Title: Methyl sulfate

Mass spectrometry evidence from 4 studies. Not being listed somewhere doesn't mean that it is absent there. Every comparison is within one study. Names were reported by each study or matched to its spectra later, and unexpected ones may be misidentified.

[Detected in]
- feces (Mus musculus)	1 study
- feces (Mus musculus with Bacteroides acidifaciens)	1 study
- feces (Mus musculus with Clostridia)	1 study
- feces (Mus musculus with Escherichia coli)	1 study
- cecum (Mus musculus)	1 study
- cecum (Mus musculus with microbial community)	1 study
- gut (microbial community with Mus musculus)	1 study
- small intestine contents (microbial community with Mus musculus)	1 study
- cecal contents (microbial community with Mus musculus)	1 study

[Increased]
- streptomycin treatment vs untreated, in cecal contents of adult C57BL/6 mice: 1.9x (n=4)
- 14SM colonization vs germ-free, both on fiber-free diet, in cecal contents of BALB/c mice colonized with a 14-member synthetic human gut microbiota vs cecal contents of germ-free BALB/c mice: 2.2x (n=4)
- 14SM colonization vs germ-free, both on fiber-rich diet, in cecal contents of BALB/c mice colonized with a 14-member synthetic human gut microbiota vs cecal contents of germ-free BALB/c mice: 1.8x (n=4)